Pseudomonas aeruginosa PA4915 Probable chemotaxis transducer

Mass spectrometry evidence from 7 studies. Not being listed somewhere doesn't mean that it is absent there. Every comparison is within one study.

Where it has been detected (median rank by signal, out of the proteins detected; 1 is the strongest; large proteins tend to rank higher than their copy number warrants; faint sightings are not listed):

- cultured cells (Pseudomonas aeruginosa with Pseudomonas phage phiKZ) | #840 of 3300 (1 study)
- cultured cells | #930 of 3000 (6 studies, 110 to 2300)

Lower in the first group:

- oxaborole-resistant mutant 10 vs wild type, in Pseudomonas aeruginosa cultured in LB medium to early stationary phase: 2-fold (n=4)
- 10 µM D3 vs DMSO, in Pseudomonas aeruginosa PAO1 cells: 1.5-fold (n=4)